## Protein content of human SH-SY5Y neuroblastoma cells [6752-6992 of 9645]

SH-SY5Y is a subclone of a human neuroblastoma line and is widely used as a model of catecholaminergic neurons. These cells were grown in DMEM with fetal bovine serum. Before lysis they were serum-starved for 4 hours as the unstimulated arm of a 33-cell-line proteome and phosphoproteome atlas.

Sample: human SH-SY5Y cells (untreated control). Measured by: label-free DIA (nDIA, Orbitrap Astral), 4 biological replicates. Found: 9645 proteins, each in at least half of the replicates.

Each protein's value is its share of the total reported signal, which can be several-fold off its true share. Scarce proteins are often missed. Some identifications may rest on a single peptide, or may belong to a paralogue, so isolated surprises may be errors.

rank	gene	protein name	amount (ppm)	found in
6752	NR1H2	Oxysterols receptor LXR-beta	8.4	4/4
6753	C1GALT1C1	C1GALT1-specific chaperone 1	8.4	4/4
6754	MCM10	Protein MCM10 homolog	8.4	4/4
6755	SNAPC4	snRNA-activating protein complex subunit 4	8.4	4/4
6756	SYT11	Synaptotagmin-11	8.4	4/4
6757	IBTK	Inhibitor of Bruton tyrosine kinase	8.4	4/4
6758	LDAF1	Lipid droplet assembly factor 1	8.4	4/4
6759	CD9	CD9 antigen	8.4	4/4
6760	VEZT	Vezatin	8.4	4/4
6761	MAP3K2	Mitogen-activated protein kinase kinase kinase 2	8.4	4/4
6762	ZNF92	Zinc finger protein 92	8.4	4/4
6763	CDCA3	Cell division cycle-associated protein 3	8.4	4/4
6764	BRWD3	Bromodomain and WD repeat-containing protein 3	8.4	4/4
6765	NEK3	Serine/threonine-protein kinase Nek3	8.4	4/4
6766	VPS37D	Vacuolar protein sorting-associated protein 37D	8.4	4/4
6767	DEGS1	Sphingolipid delta(4)-desaturase DES1	8.4	4/4
6768	NEFH	Neurofilament heavy polypeptide	8.4	4/4
6769	KIF16B	Kinesin-like protein KIF16B	8.4	4/4
6770	NFKBIE	NF-kappa-B inhibitor epsilon	8.3	4/4
6771	MINK1	Misshapen-like kinase 1	8.3	4/4
6772	NHSL3	NHS-like protein 3	8.3	4/4
6773	LPP	Lipoma-preferred partner	8.3	4/4
6774	UEVLD	Ubiquitin-conjugating enzyme E2 variant 3	8.3	4/4
6775	NOL4	Nucleolar protein 4	8.3	4/4
6776	DPP8	Dipeptidyl peptidase 8	8.3	4/4
6777	MELK	Maternal embryonic leucine zipper kinase	8.3	4/4
6778	KAT6A	Histone acetyltransferase KAT6A	8.3	4/4
6779	KIAA1671	Uncharacterized protein KIAA1671	8.3	4/4
6780	ATP13A3	Polyamine-transporting ATPase 13A3	8.3	4/4
6781	SKA2	Spindle and kinetochore-associated protein 2	8.3	4/4
6782	ING2	Inhibitor of growth protein 2	8.3	4/4
6783	NFASC	Neurofascin	8.3	4/4
6784	ZNF580	Zinc finger protein 580	8.3	4/4
6785	GMEB1	Glucocorticoid modulatory element-binding protein 1	8.3	4/4
6786	LGR5	Leucine-rich repeat-containing G-protein coupled receptor 5	8.3	4/4
6787	DCLRE1B	5' exonuclease Apollo	8.3	4/4
6788	CNK3/IPCEF1	CNK3/IPCEF1 fusion protein	8.3	4/4
6789	PHC1	Polyhomeotic-like protein 1	8.3	4/4
6790	HEMK1	MTRF1L release factor glutamine methyltransferase	8.3	4/4
6791	APOL2	Apolipoprotein L2	8.3	4/4
6792	CCDC102A	Coiled-coil domain-containing protein 102A	8.3	4/4
6793	MKLN1	Muskelin	8.3	4/4
6794	CLK4	Dual specificity protein kinase CLK4	8.3	4/4
6795	AMT	Aminomethyltransferase, mitochondrial	8.3	4/4
6796	MFSD5	Molybdate-anion transporter	8.2	4/4
6797	ELOVL1	Very long chain fatty acid elongase 1	8.2	4/4
6798	CDC20	Cell division cycle protein 20 homolog	8.2	4/4
6799	BBS2	BBSome complex member BBS2	8.2	4/4
6800	GTF2IRD1	General transcription factor II-I repeat domain-containing protein 1	8.2	4/4
6801	FAM204A	Protein FAM204A	8.2	4/4
6802	FIGN	Fidgetin	8.2	4/4
6803	REL	Proto-oncogene c-Rel	8.2	4/4
6804	TEFM	Transcription elongation factor, mitochondrial	8.2	4/4
6805	SNX33	Sorting nexin-33	8.2	4/4
6806	USP37	Ubiquitin carboxyl-terminal hydrolase 37	8.2	4/4
6807	SNRNP48	U11/U12 small nuclear ribonucleoprotein 48 kDa protein	8.2	4/4
6808	MTFMT	Methionyl-tRNA formyltransferase, mitochondrial	8.2	4/4
6809	ZNF414	Zinc finger protein 414	8.2	4/4
6810	TRIT1	tRNA dimethylallyltransferase	8.2	4/4
6811	PSMG4	Proteasome assembly chaperone 4	8.2	4/4
6812	PCTP	Phosphatidylcholine transfer protein	8.2	4/4
6813	NDRG4	Protein NDRG4	8.2	4/4
6814	ESCO2	N-acetyltransferase ESCO2	8.2	4/4
6815	ATF7	Cyclic AMP-dependent transcription factor ATF-7	8.2	4/4
6816	KCTD6	BTB/POZ domain-containing protein KCTD6	8.2	4/4
6817	TYK2	Non-receptor tyrosine-protein kinase TYK2	8.1	4/4
6818	STN1	CST complex subunit STN1	8.1	4/4
6819	ZNF691	Zinc finger protein 691	8.1	4/4
6820	FBH1	F-box DNA helicase 1	8.1	4/4
6821	ACAD11	Acyl-CoA dehydrogenase family member 11	8.1	4/4
6822	MSL3	MSL complex subunit 3	8.1	4/4
6823	BARD1	BRCA1-associated RING domain protein 1	8.1	4/4
6824	ZNHIT3	Zinc finger HIT domain-containing protein 3	8.1	4/4
6825	POMGNT1	Protein O-linked-mannose beta-1,2-N-acetylglucosaminyltransferase 1	8.1	4/4
6826	TNRC6A	Trinucleotide repeat-containing gene 6A protein	8.1	4/4
6827	FZR1	Fizzy-related protein homolog	8.1	4/4
6828	PHAF1	Phagosome assembly factor 1	8.1	4/4
6829	PMM1	Phosphomannomutase 1	8.1	4/4
6830	HDDC3	Guanosine-3',5'-bis(diphosphate) 3'-pyrophosphohydrolase MESH1	8.1	4/4
6831	UNC5B	Netrin receptor UNC5B	8.1	4/4
6832	YBX2	Y-box-binding protein 2	8.1	4/4
6833	PAFAH2	Platelet-activating factor acetylhydrolase 2, cytoplasmic	8.1	4/4
6834	CELF4	CUGBP Elav-like family member 4	8.1	4/4
6835	ADAT1	tRNA-specific adenosine deaminase 1	8.1	4/4
6836	GANC	Neutral alpha-glucosidase C	8.1	4/4
6837	ZHX1	Zinc fingers and homeoboxes protein 1	8.1	4/4
6838	RBM23	Probable RNA-binding protein 23	8	4/4
6839	SEPTIN1	Septin-1	8	4/4
6840	RGL2	Ral guanine nucleotide dissociation stimulator-like 2	8	4/4
6841	ZNF507	Zinc finger protein 507	8	4/4
6842	RAB27B	Ras-related protein Rab-27B	8	4/4
6843	RBKS	Ribokinase	8	4/4
6844	ZBTB11	Zinc finger and BTB domain-containing protein 11	8	4/4
6845	FLCN	Folliculin	8	4/4
6846	TMEM184C	Transmembrane protein 184C	8	4/4
6847	NR2C1	Nuclear receptor subfamily 2 group C member 1	8	4/4
6848	AIRIM	AFG2-interacting ribosome maturation factor	8	4/4
6849	MED26	Mediator of RNA polymerase II transcription subunit 26	8	4/4
6850	WWC3	Protein WWC3	8	4/4
6851	EIF2AK3	Eukaryotic translation initiation factor 2-alpha kinase 3	8	4/4
6852	ESRP1	Epithelial splicing regulatory protein 1	8	4/4
6853	GPBP1	Vasculin	8	4/4
6854	SLC5A3	Sodium/myo-inositol cotransporter	8	4/4
6855	CEP78	Centrosomal protein of 78 kDa	8	4/4
6856	RNPC3	RNA-binding region-containing protein 3	8	4/4
6857	ZCCHC17	Zinc finger CCHC domain-containing protein 17	8	4/4
6858	CSNK1G2	Casein kinase I isoform gamma-2	7.9	4/4
6859	CABLES1	CDK5 and ABL1 enzyme substrate 1	7.9	4/4
6860	ALS2	Alsin	7.9	4/4
6861	R3HDM1	R3H domain-containing protein 1	7.9	4/4
6862	MTRR	Methionine synthase reductase	7.9	4/4
6863	FAM89B	Leucine repeat adapter protein 25	7.9	4/4
6864	MMAA	Methylmalonic aciduria type A protein, mitochondrial	7.9	4/4
6865	USP54	Ubiquitin carboxyl-terminal hydrolase 54	7.9	4/4
6866	JAK1	Tyrosine-protein kinase JAK1	7.9	4/4
6867	PRAG1	Inactive tyrosine-protein kinase PRAG1	7.9	4/4
6868	WDR5B	WD repeat-containing protein 5B	7.9	4/4
6869	RPL26L1	Ribosomal protein uL24-like	7.9	4/4
6870	DOLPP1	Dolichyldiphosphatase 1	7.9	4/4
6871	CALCOCO1	Calcium-binding and coiled-coil domain-containing protein 1	7.9	4/4
6872	ANKRD46	Ankyrin repeat domain-containing protein 46	7.9	4/4
6873	E2F6	Transcription factor E2F6	7.9	4/4
6874	BCLAF3	BCLAF1 and THRAP3 family member 3	7.9	4/4
6875	JMY	Junction-mediating and -regulatory protein	7.9	4/4
6876	DENND6A	Protein DENND6A	7.9	4/4
6877	ATXN1L	Ataxin-1-like	7.9	4/4
6878	POC5	Centrosomal protein POC5	7.8	4/4
6879	NAT1	Arylamine N-acetyltransferase 1	7.8	4/4
6880	SOX4	Transcription factor SOX-4	7.8	4/4
6881	LARP1B	La-related protein 1B	7.8	4/4
6882	UGCG	Ceramide glucosyltransferase	7.8	4/4
6883	ZBTB33	Transcriptional regulator Kaiso	7.8	4/4
6884	TBC1D25	TBC1 domain family member 25	7.8	4/4
6885	RAD9A	Cell cycle checkpoint control protein RAD9A	7.8	4/4
6886	INPP5B	Type II inositol 1,4,5-trisphosphate 5-phosphatase	7.8	4/4
6887	ZFP62	Zinc finger protein 62 homolog	7.8	4/4
6888	SLC20A2	Sodium-dependent phosphate transporter 2	7.8	4/4
6889	GPRASP2	G-protein coupled receptor-associated sorting protein 2	7.8	4/4
6890	PIAS1	E3 SUMO-protein ligase PIAS1	7.8	4/4
6891	SDC4	Syndecan-4	7.8	4/4
6892	KAT14	Cysteine-rich protein 2-binding protein	7.8	4/4
6893	ECHDC3	Enoyl-CoA hydratase domain-containing protein 3, mitochondrial	7.8	4/4
6894	USF1	Upstream stimulatory factor 1	7.8	4/4
6895	ZNRF2	E3 ubiquitin-protein ligase ZNRF2	7.8	4/4
6896	AGPAT4	1-acyl-sn-glycerol-3-phosphate acyltransferase delta	7.8	4/4
6897	ING1	Inhibitor of growth protein 1	7.8	4/4
6898	KLHL7	Kelch-like protein 7	7.8	4/4
6899	ANKLE1	Ankyrin repeat and LEM domain-containing protein 1	7.8	4/4
6900	TEDC1	Tubulin epsilon and delta complex protein 1	7.8	4/4
6901	TPGS1	Tubulin polyglutamylase complex subunit 1	7.8	4/4
6902	EXOG	Nuclease EXOG, mitochondrial	7.8	4/4
6903	ZNF358	Zinc finger protein 358	7.8	4/4
6904	DPP6	A-type potassium channel modulatory protein DPP6	7.8	4/4
6905	INPP5A	Inositol polyphosphate-5-phosphatase A	7.8	4/4
6906	SLIT3	Slit homolog 3 protein	7.8	4/4
6907	LIMK2	LIM domain kinase 2	7.8	4/4
6908	PVR	Poliovirus receptor	7.8	4/4
6909	TAB3	TGF-beta-activated kinase 1 and MAP3K7-binding protein 3	7.8	4/4
6910	UBE3B	Ubiquitin-protein ligase E3B	7.8	4/4
6911	ANK1	Ankyrin-1	7.8	4/4
6912	ZBTB2	Zinc finger and BTB domain-containing protein 2	7.7	4/4
6913	ANKRD12	Ankyrin repeat domain-containing protein 12	7.7	4/4
6914	NKAPD1	Uncharacterized protein NKAPD1	7.7	4/4
6915	ZMYND11	Zinc finger MYND domain-containing protein 11	7.7	4/4
6916	SARDH	Sarcosine dehydrogenase, mitochondrial	7.7	4/4
6917	PLEKHG2	Pleckstrin homology domain-containing family G member 2	7.7	4/4
6918	KIF26B	Kinesin-like protein KIF26B	7.7	4/4
6919	BLOC1S5	Biogenesis of lysosome-related organelles complex 1 subunit 5	7.7	4/4
6920	AGPAT2	1-acyl-sn-glycerol-3-phosphate acyltransferase beta	7.7	4/4
6921	SYT4	Synaptotagmin-4	7.7	4/4
6922	MMD	Monocyte to macrophage differentiation factor	7.7	4/4
6923	POLR3GL	DNA-directed RNA polymerase III subunit RPC7-like	7.7	4/4
6924	RGS12	Regulator of G-protein signaling 12	7.7	4/4
6925	TLK1	Serine/threonine-protein kinase tousled-like 1	7.7	4/4
6926	FBLN7	Fibulin-7	7.7	4/4
6927	B4GALT1	Beta-1,4-galactosyltransferase 1	7.7	4/4
6928	CASD1	N-acetylneuraminate (7)9-O-acetyltransferase	7.7	4/4
6929	ZNF330	Zinc finger protein 330	7.7	4/4
6930	CDR2	Cerebellar degeneration-related protein 2	7.7	4/4
6931	CAMKMT	Calmodulin-lysine N-methyltransferase	7.7	4/4
6932	RUNDC3A	RUN domain-containing protein 3A	7.7	4/4
6933	PPP1R35	Protein phosphatase 1 regulatory subunit 35	7.7	4/4
6934	TMEM254	Transmembrane protein 254	7.7	4/4
6935	AKAP10	A-kinase anchor protein 10, mitochondrial	7.7	4/4
6936	POLR3G	DNA-directed RNA polymerase III subunit RPC7	7.7	4/4
6937	MON1A	Vacuolar fusion protein MON1 homolog A	7.6	4/4
6938	ARID5B	AT-rich interactive domain-containing protein 5B	7.6	4/4
6939	ATP9B	Probable phospholipid-transporting ATPase IIB	7.6	4/4
6940	NUDT8	Mitochondrial coenzyme A diphosphatase NUDT8	7.6	4/4
6941	LIMS2	LIM and senescent cell antigen-like-containing domain protein 2	7.6	4/4
6942	SCAI	Protein SCAI	7.6	4/4
6943	ISLR2	Immunoglobulin superfamily containing leucine-rich repeat protein 2	7.6	4/4
6944	PHETA1	Sesquipedalian-1	7.6	4/4
6945	DENND5B	DENN domain-containing protein 5B	7.6	4/4
6946	DHDDS	Dehydrodolichyl diphosphate synthase complex subunit DHDDS	7.6	4/4
6947	STK11IP	Serine/threonine-protein kinase 11-interacting protein	7.6	4/4
6948	NTHL1	Endonuclease III-like protein 1	7.6	4/4
6949	AUTS2	Autism susceptibility gene 2 protein	7.6	4/4
6950	MPLKIP	M-phase-specific PLK1-interacting protein	7.6	4/4
6951	RIPK2	Receptor-interacting serine/threonine-protein kinase 2	7.6	4/4
6952	HHATL	Protein-cysteine N-palmitoyltransferase HHAT-like protein	7.6	4/4
6953	MYH1	Myosin-1	7.6	3/4
6954	NCOA3	Nuclear receptor coactivator 3	7.6	4/4
6955	KDM4A	Lysine-specific demethylase 4A	7.6	4/4
6956	ADAMTS9	A disintegrin and metalloproteinase with thrombospondin motifs 9	7.6	4/4
6957	ATCAY	Caytaxin	7.6	4/4
6958	NFATC3	Nuclear factor of activated T-cells, cytoplasmic 3	7.6	4/4
6959	PCBP3	Poly(rC)-binding protein 3	7.5	4/4
6960	TADA2B	Transcriptional adapter 2-beta	7.5	4/4
6961	CASZ1	Zinc finger protein castor homolog 1	7.5	4/4
6962	ZNF771	Zinc finger protein 771	7.5	4/4
6963	RAB11FIP2	Rab11 family-interacting protein 2	7.5	4/4
6964	THEM4	Acyl-coenzyme A thioesterase THEM4	7.5	4/4
6965	LRR1	Leucine-rich repeat protein 1	7.5	4/4
6966	SENP7	Sentrin-specific protease 7	7.5	4/4
6967	MCM8	DNA helicase MCM8	7.5	4/4
6968	ATP11A	Phospholipid-transporting ATPase IH	7.5	4/4
6969	IFT52	Intraflagellar transport protein 52 homolog	7.5	4/4
6970	NOPCHAP1	NOP protein chaperone 1	7.5	4/4
6971	HOXC10	Homeobox protein Hox-C10	7.5	4/4
6972	CDR2L	Cerebellar degeneration-related protein 2-like	7.5	4/4
6973	ZNF536	Zinc finger protein 536	7.5	4/4
6974	ZC4H2	Zinc finger C4H2 domain-containing protein	7.5	4/4
6975	RFLNB	Refilin-B	7.5	4/4
6976	ODF2	Outer dense fiber protein 2	7.5	4/4
6977	B4GALNT1	Beta-1,4 N-acetylgalactosaminyltransferase 1	7.5	4/4
6978	PSD3	PH and SEC7 domain-containing protein 3	7.5	4/4
6979	EFNA1	Ephrin-A1	7.5	4/4
6980	ITFG2	KICSTOR complex protein ITFG2	7.5	4/4
6981	HAUS7	HAUS augmin-like complex subunit 7	7.5	4/4
6982	FBXO17	F-box only protein 17	7.5	4/4
6983	TOX	Thymocyte selection-associated high mobility group box protein TOX	7.4	4/4
6984	NGRN	Neugrin	7.4	4/4
6985	CNST	Consortin	7.4	4/4
6986	ETV4	ETS translocation variant 4	7.4	4/4
6987	FAM167A	Protein FAM167A	7.4	4/4
6988	ITGA4	Integrin alpha-4	7.4	4/4
6989	PPP2CB	Serine/threonine-protein phosphatase 2A catalytic subunit beta isoform	7.4	4/4
6990	MLLT3	Protein AF-9	7.4	4/4
6991	ZNF655	Zinc finger protein 655	7.4	4/4
6992	DTNA	Dystrobrevin alpha	7.4	4/4